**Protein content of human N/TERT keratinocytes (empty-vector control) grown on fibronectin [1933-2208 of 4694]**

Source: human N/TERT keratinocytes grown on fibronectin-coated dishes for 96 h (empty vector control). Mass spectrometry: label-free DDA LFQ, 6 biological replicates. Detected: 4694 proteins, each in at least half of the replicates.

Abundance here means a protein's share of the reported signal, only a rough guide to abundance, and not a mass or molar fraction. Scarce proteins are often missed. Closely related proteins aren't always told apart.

KLC3 (Kinesin light chain 3): 55 ppm; WDFY1 (WD repeat and FYVE domain-containing protein 1): 55 ppm; HDHD5 (Haloacid dehalogenase-like hydrolase domain-containing 5): 55 ppm; DCPS (m7GpppX diphosphatase): 55 ppm; H1-0 (Histone H1.0): 55 ppm; TSG101 (Tumor susceptibility gene 101 protein): 55 ppm; SMARCA4 (SWI/SNF-related matrix-associated actin-dependent regulator of chromatin subfamily A member 4): 55 ppm; MTR (Methionine synthase): 55 ppm; VPS4A (Vacuolar protein sorting-associated protein 4A): 55 ppm; MARK2 (Serine/threonine-protein kinase MARK2): 55 ppm; TBL2 (Transducin beta-like protein 2): 55 ppm; POLR1A (DNA-directed RNA polymerase I subunit RPA1): 55 ppm; DERA (Deoxyribose-phosphate aldolase): 55 ppm; NFKB1 (Nuclear factor NF-kappa-B p105 subunit): 54 ppm; DYNLT1 (Dynein light chain Tctex-type 1): 54 ppm; HEBP2 (Heme-binding protein 2): 54 ppm; SAR1B (Small COPII coat GTPase SAR1B): 54 ppm; SPG7 (Mitochondrial inner membrane m-AAA protease component paraplegin): 54 ppm; PDS5B (Sister chromatid cohesion protein PDS5 homolog B): 54 ppm; ARHGEF2 (Rho guanine nucleotide exchange factor 2): 54 ppm; NCAPG (Condensin complex subunit 3): 54 ppm; TP53BP1 (TP53-binding protein 1): 54 ppm; ANP32E (Acidic leucine-rich nuclear phosphoprotein 32 family member E): 54 ppm; ECI1 (Enoyl-CoA delta isomerase 1, mitochondrial): 54 ppm.
RRS1 (Ribosome biogenesis regulatory protein homolog): 54 ppm; DCTN4 (Dynactin subunit 4): 54 ppm; PYCR1 (Pyrroline-5-carboxylate reductase 1, mitochondrial): 54 ppm; TMEM263 (Transmembrane protein 263): 54 ppm; GIT1 (ARF GTPase-activating protein GIT1): 54 ppm; SF3B5 (Splicing factor 3B subunit 5): 54 ppm; RPL7L1 (Ribosomal protein uL30-like): 54 ppm; POLDIP3 (Polymerase delta-interacting protein 3): 54 ppm; CAVIN3 (Caveolae-associated protein 3): 53 ppm; AQR (RNA helicase aquarius): 53 ppm; MACROH2A2 (Core histone macro-H2A.2): 53 ppm; FAT1 (Protocadherin Fat 1): 53 ppm; SLC25A22 (Mitochondrial glutamate carrier 1): 53 ppm; SLC4A7 (Sodium bicarbonate cotransporter 3): 53 ppm; ELP2 (Elongator complex protein 2): 53 ppm; RBBP9 (Serine hydrolase RBBP9): 53 ppm; NDUFA13 (NADH dehydrogenase [ubiquinone] 1 alpha subcomplex subunit 13): 53 ppm; SPRR1B/SPRR1A (Cornifin-B): 53 ppm; CUTA (Protein CutA): 53 ppm; SH3BGRL (Adapter SH3BGRL): 53 ppm; ADA (Adenosine deaminase): 53 ppm; UBAP2 (Ubiquitin-associated protein 2): 53 ppm; NOC4L (Nucleolar complex protein 4 homolog): 53 ppm; ELOVL1 (Very long chain fatty acid elongase 1): 53 ppm.
HECTD1 (E3 ubiquitin-protein ligase HECTD1): 53 ppm; PAPOLA (Poly(A) polymerase alpha): 53 ppm; KIF2A (Kinesin-like protein KIF2A): 52 ppm; RFC4 (Replication factor C subunit 4): 52 ppm; EBNA1BP2 (Probable rRNA-processing protein EBP2): 52 ppm; DDX56 (Probable ATP-dependent RNA helicase DDX56): 52 ppm; TUBGCP2 (Gamma-tubulin complex component 2): 52 ppm; CPSF2 (Cleavage and polyadenylation specificity factor subunit 2): 52 ppm; SHC1 (SHC-transforming protein 1): 52 ppm; HEBP1 (Heme-binding protein 1): 52 ppm; PLA2G4A (Cytosolic phospholipase A2): 52 ppm; SPTLC1 (Serine palmitoyltransferase 1): 52 ppm; ZNRD2 (Protein ZNRD2): 52 ppm; ATP6V1E1/ATP6V1E2 (V-type proton ATPase subunit E 1): 52 ppm; SNRPE (Small nuclear ribonucleoprotein E): 52 ppm; IDH3G (Isocitrate dehydrogenase [NAD] subunit gamma, mitochondrial): 52 ppm; TSR1 (Pre-rRNA-processing protein TSR1 homolog): 52 ppm; ZFR (Zinc finger RNA-binding protein): 52 ppm; ALDH16A1 (Aldehyde dehydrogenase family 16 member A1): 51 ppm; PTPN12 (Tyrosine-protein phosphatase non-receptor type 12): 51 ppm; NOL11 (Nucleolar protein 11): 51 ppm; PSMG1 (Proteasome assembly chaperone 1): 51 ppm; MAPK13 (Mitogen-activated protein kinase 13): 51 ppm; NCOA5 (Nuclear receptor coactivator 5): 51 ppm.
TMCO1 (Calcium load-activated calcium channel): 51 ppm; UTP15 (U3 small nucleolar RNA-associated protein 15 homolog): 51 ppm; FAM114A2 (Protein FAM114A2): 51 ppm; QKI (KH domain-containing RNA-binding protein QKI): 51 ppm; PBK (Lymphokine-activated killer T-cell-originated protein kinase): 51 ppm; DUSP3 (Dual specificity protein phosphatase 3): 51 ppm; CDK5RAP3 (CDK5 regulatory subunit-associated protein 3): 51 ppm; PUM1 (Pumilio homolog 1): 51 ppm; GPHN (Gephyrin): 51 ppm; RRP1B (Ribosomal RNA processing protein 1 homolog B): 51 ppm; TRIM21 (E3 ubiquitin-protein ligase TRIM21): 51 ppm; SGPL1 (Sphingosine-1-phosphate lyase 1): 51 ppm; ERAP2 (Endoplasmic reticulum aminopeptidase 2): 51 ppm; MAN2A1 (Alpha-mannosidase 2): 51 ppm; RAB32 (Ras-related protein Rab-32): 50 ppm; PLRG1 (Pleiotropic regulator 1): 50 ppm; CPD (Carboxypeptidase D): 50 ppm; TPD52L1 (Tumor protein D53): 50 ppm; ANKFY1 (Rabankyrin-5): 50 ppm; ARFGAP2 (ADP-ribosylation factor GTPase-activating protein 2): 50 ppm; CEP170 (Centrosomal protein of 170 kDa): 50 ppm; NIBAN1 (Protein Niban 1): 50 ppm; GMPR2 (GMP reductase 2): 50 ppm; OVCA2 (Esterase OVCA2): 50 ppm.
DRG2 (Developmentally-regulated GTP-binding protein 2): 50 ppm; SNX9 (Sorting nexin-9): 50 ppm; PTPN23 (Tyrosine-protein phosphatase non-receptor type 23): 50 ppm; MYO5A (Unconventional myosin-Va): 50 ppm; PTRH2 (Peptidyl-tRNA hydrolase 2, mitochondrial): 50 ppm; EML4 (Echinoderm microtubule-associated protein-like 4): 50 ppm; TEX10 (Testis-expressed protein 10): 50 ppm; EPS15 (Epidermal growth factor receptor substrate 15): 50 ppm; SLC25A10 (Mitochondrial dicarboxylate carrier): 50 ppm; MRPL1 (Large ribosomal subunit protein uL1m): 50 ppm; CNP (2',3'-cyclic-nucleotide 3'-phosphodiesterase): 50 ppm; UBLCP1 (Ubiquitin-like domain-containing CTD phosphatase 1): 50 ppm; DTX3L (E3 ubiquitin-protein ligase DTX3L): 50 ppm; FAM162A (Protein FAM162A): 49 ppm; WDR6 (tRNA (34-2'-O)-methyltransferase regulator WDR6): 49 ppm; LIN7C (Protein lin-7 homolog C): 49 ppm; FNTA (Protein farnesyltransferase/geranylgeranyltransferase type-1 subunit alpha): 49 ppm; GOLGA3 (Golgin subfamily A member 3): 49 ppm; RRAS (Ras-related protein R-Ras): 49 ppm; PCYT2 (Ethanolamine-phosphate cytidylyltransferase): 49 ppm; PRPF31 (U4/U6 small nuclear ribonucleoprotein Prp31): 49 ppm; COL7A1 (Collagen alpha-1(VII) chain): 49 ppm; SNW1 (SNW domain-containing protein 1): 49 ppm; SPR (Sepiapterin reductase): 49 ppm.
SUN2 (SUN domain-containing protein 2): 49 ppm; HEXA (Beta-hexosaminidase subunit alpha): 49 ppm; CDK2 (Cyclin-dependent kinase 2): 49 ppm; PRP4K (Serine/threonine-protein kinase PRP4 homolog): 49 ppm; LIPA (Lysosomal acid lipase/cholesteryl ester hydrolase): 49 ppm; SRRM1 (Serine/arginine repetitive matrix protein 1): 49 ppm; PYM1 (Partner of Y14 and mago): 49 ppm; ROCK1 (Rho-associated protein kinase 1): 49 ppm; TMEM165 (Putative divalent cation/proton antiporter TMEM165): 49 ppm; CZIB (CXXC motif containing zinc binding protein): 49 ppm; DLG1 (Disks large homolog 1): 48 ppm; MRPS31 (Small ribosomal subunit protein mS31): 48 ppm; PROSER2 (Proline and serine-rich protein 2): 48 ppm; TTI1 (TELO2-interacting protein 1 homolog): 48 ppm; TXNDC9 (Thioredoxin domain-containing protein 9): 48 ppm; PITPNA (Phosphatidylinositol transfer protein alpha isoform): 48 ppm; EIF2B1 (Translation initiation factor eIF2B subunit alpha): 48 ppm; AACS (Acetoacetyl-CoA synthetase): 48 ppm; FLOT1 (Flotillin-1): 48 ppm; PMVK (Phosphomevalonate kinase): 48 ppm; IMPA1 (Inositol monophosphatase 1): 48 ppm; MISP (Mitotic interactor and substrate of PLK1): 48 ppm; BRD4 (Bromodomain-containing protein 4): 48 ppm; HDGFL2 (Hepatoma-derived growth factor-related protein 2): 48 ppm.
KRT9 (Keratin, type I cytoskeletal 9): 48 ppm; GATAD2A (Transcriptional repressor p66-alpha): 48 ppm; PLPBP (Pyridoxal phosphate homeostasis protein): 48 ppm; DENR (Density-regulated protein): 48 ppm; STAM (Signal transducing adapter molecule 1): 48 ppm; ECHDC1 (Ethylmalonyl-CoA decarboxylase): 48 ppm; RIGI (Antiviral innate immune response receptor RIG-I): 47 ppm; NOP16 (Nucleolar protein 16): 47 ppm; GTF2F2 (General transcription factor IIF subunit 2): 47 ppm; PTK2 (Focal adhesion kinase 1): 47 ppm; TACO1 (Translational activator of cytochrome c oxidase 1): 47 ppm; PTPRF (Receptor-type tyrosine-protein phosphatase F): 47 ppm; CROCC (Rootletin): 47 ppm; SLC38A1 (Sodium-coupled neutral amino acid symporter 1): 47 ppm; MAPK3 (Mitogen-activated protein kinase 3): 47 ppm; ABI1 (Abl interactor 1): 47 ppm; ECI2 (Enoyl-CoA delta isomerase 2): 47 ppm; NOP14 (Nucleolar protein 14): 47 ppm; SHMT1 (Serine hydroxymethyltransferase, cytosolic): 47 ppm; NFS1 (Cysteine desulfurase): 47 ppm; LGMN (Legumain): 47 ppm; LBR (Delta(14)-sterol reductase LBR): 47 ppm; DNAJA3 (DnaJ homolog subfamily A member 3, mitochondrial): 47 ppm; IPO11 (Importin-11): 47 ppm.
TGFBI (Transforming growth factor-beta-induced protein ig-h3): 47 ppm; ALDH3A2 (Aldehyde dehydrogenase family 3 member A2): 47 ppm; AFAP1L2 (Actin filament-associated protein 1-like 2): 47 ppm; HMBS (Porphobilinogen deaminase): 47 ppm; ANXA8L1 (Annexin A8-like protein 1): 47 ppm; PLXNB2 (Plexin-B2): 46 ppm; HNRNPLL (Heterogeneous nuclear ribonucleoprotein L-like): 46 ppm; GLOD4 (Glyoxalase domain containing 4): 46 ppm; CLPB (Mitochondrial disaggregase): 46 ppm; TIMM9 (Mitochondrial import inner membrane translocase subunit Tim9): 46 ppm; PHF5A (PHD finger-like domain-containing protein 5A): 46 ppm; PPP6C (Serine/threonine-protein phosphatase 6 catalytic subunit): 46 ppm; TBC1D2 (TBC1 domain family member 2A): 46 ppm; RPS6KA3 (Ribosomal protein S6 kinase alpha-3): 46 ppm; NIF3L1 (NIF3-like protein 1): 46 ppm; TRIP10 (Cdc42-interacting protein 4): 46 ppm; SUPT5H (Transcription elongation factor SPT5): 46 ppm; POLD1 (DNA polymerase delta catalytic subunit): 46 ppm; NDUFS5 (NADH dehydrogenase [ubiquinone] iron-sulfur protein 5): 46 ppm; NAA25 (N-alpha-acetyltransferase 25, NatB auxiliary subunit): 46 ppm; SART1 (U4/U6.U5 tri-snRNP-associated protein 1): 46 ppm; BCAT2 (Branched-chain-amino-acid aminotransferase, mitochondrial): 46 ppm; COPS8 (COP9 signalosome complex subunit 8): 46 ppm; AP3S1 (AP-3 complex subunit sigma-1): 46 ppm.
STK10 (Serine/threonine-protein kinase 10): 46 ppm; SCAMP3 (Secretory carrier-associated membrane protein 3): 46 ppm; STAG2 (Cohesin subunit SA-2): 45 ppm; PRPSAP1 (Phosphoribosyl pyrophosphate synthase-associated protein 1): 45 ppm; PAWR (PRKC apoptosis WT1 regulator protein): 45 ppm; PKN2 (Serine/threonine-protein kinase N2): 45 ppm; MOV10 (Helicase MOV-10): 45 ppm; UBE2L6 (Ubiquitin/ISG15-conjugating enzyme E2 L6): 45 ppm; LPCAT2 (Lysophosphatidylcholine acyltransferase 2): 45 ppm; ZNF638 (Zinc finger protein 638): 45 ppm; PARP9 (Protein mono-ADP-ribosyltransferase PARP9): 45 ppm; DCXR (L-xylulose reductase): 45 ppm; PRKACA (cAMP-dependent protein kinase catalytic subunit alpha): 45 ppm; OSBPL9 (Oxysterol-binding protein-related protein 9): 45 ppm; UBTF (Nucleolar transcription factor 1): 45 ppm; ZPR1 (Zinc finger protein ZPR1): 45 ppm; ATG7 (Ubiquitin-like modifier-activating enzyme ATG7): 45 ppm; PPP1R8 (Nuclear inhibitor of protein phosphatase 1): 45 ppm; RPAP3 (RNA polymerase II-associated protein 3): 45 ppm; BCS1L (Mitochondrial chaperone BCS1): 44 ppm; CDC42BPB (Serine/threonine-protein kinase MRCK beta): 44 ppm; IRGQ (Immunity-related GTPase family Q protein): 44 ppm; TAP2 (Antigen peptide transporter 2): 44 ppm; EDC3 (Enhancer of mRNA-decapping protein 3): 44 ppm.
HSD17B2 (17-beta-hydroxysteroid dehydrogenase type 2): 44 ppm; DHX36 (ATP-dependent DNA/RNA helicase DHX36): 44 ppm; SEC11A (Signal peptidase complex catalytic subunit SEC11A): 44 ppm; DDX50 (ATP-dependent RNA helicase DDX50): 44 ppm; SKIC3 (Superkiller complex protein 3): 44 ppm; PSTPIP2 (Proline-serine-threonine phosphatase-interacting protein 2): 44 ppm; USP24 (Ubiquitin carboxyl-terminal hydrolase 24): 44 ppm; GEMIN4 (Gem-associated protein 4): 44 ppm; CD151 (CD151 antigen): 44 ppm; NDE1/NDEL1 (Nuclear distribution protein nudE homolog 1): 44 ppm; OSBPL1A (Oxysterol-binding protein-related protein 1): 44 ppm; IL1B (Interleukin-1 beta): 44 ppm; UHRF1 (E3 ubiquitin-protein ligase UHRF1): 44 ppm; DDB2 (DNA damage-binding protein 2): 44 ppm; PLXNA1 (Plexin-A1): 44 ppm; PGP (Glycerol-3-phosphate phosphatase): 44 ppm; OGFR (Opioid growth factor receptor): 44 ppm; FASTKD2 (FAST kinase domain-containing protein 2, mitochondrial): 44 ppm; UBE3C (Ubiquitin-protein ligase E3C): 44 ppm; SF3B6 (Splicing factor 3B subunit 6): 44 ppm; NHP2 (H/ACA ribonucleoprotein complex subunit 2): 44 ppm; ESYT2 (Extended synaptotagmin-2): 44 ppm; MRPS2 (Small ribosomal subunit protein uS2m): 44 ppm; UPP1 (Uridine phosphorylase 1): 44 ppm.
HMGN1 (Non-histone chromosomal protein HMG-14): 44 ppm; DIMT1 (Dimethyladenosine transferase): 43 ppm; CIAO1 (Probable cytosolic iron-sulfur protein assembly protein CIAO1): 43 ppm; POLDIP2 (Polymerase delta-interacting protein 2): 43 ppm; CPSF1 (Cleavage and polyadenylation specificity factor subunit 1): 43 ppm; TPX2 (Targeting protein for Xklp2): 43 ppm; GGH (Gamma-glutamyl hydrolase): 43 ppm; CRTAP (Cartilage-associated protein): 43 ppm; GNPDA2 (Glucosamine-6-phosphate deaminase 2): 43 ppm; RTKN (Rhotekin): 43 ppm; HINT2 (Adenosine 5'-monophosphoramidase HINT2): 43 ppm; RHOT2 (Mitochondrial Rho GTPase 2): 43 ppm; SYPL1 (Synaptophysin like 1): 43 ppm; FBXO22 (F-box only protein 22): 43 ppm; PPP2R1B (Serine/threonine-protein phosphatase 2A 65 kDa regulatory subunit A beta isoform): 43 ppm; MTX2 (Metaxin-2): 43 ppm; MAD2L1 (Mitotic spindle assembly checkpoint protein MAD2A): 43 ppm; GNL1 (Guanine nucleotide-binding protein-like 1): 43 ppm; MRPS35 (Small ribosomal subunit protein mS35): 43 ppm; MGST3 (Glutathione S-transferase 3, mitochondrial): 43 ppm; ADISSP (Adipose-secreted signaling protein): 43 ppm; DIABLO (Diablo IAP-binding mitochondrial protein): 43 ppm; CAT (Catalase): 42 ppm; MAGED2 (Melanoma-associated antigen D2): 42 ppm.
PELP1 (Proline-, glutamic acid- and leucine-rich protein 1): 42 ppm; ERLIN1 (Erlin-1): 42 ppm; DCAF13 (DDB1- and CUL4-associated factor 13): 42 ppm; UBE3A (Ubiquitin-protein ligase E3A): 42 ppm; TELO2 (Telomere length regulation protein TEL2 homolog): 42 ppm; ROCK2 (Rho-associated protein kinase 2): 42 ppm; CLIP1 (CAP-Gly domain-containing linker protein 1): 42 ppm; EIF2B4 (Translation initiation factor eIF2B subunit delta): 42 ppm; PRPF3 (U4/U6 small nuclear ribonucleoprotein Prp3): 42 ppm; RLIG1 (RNA ligase 1): 42 ppm; NDUFS8 (NADH dehydrogenase [ubiquinone] iron-sulfur protein 8, mitochondrial): 42 ppm; STRN (Striatin): 42 ppm.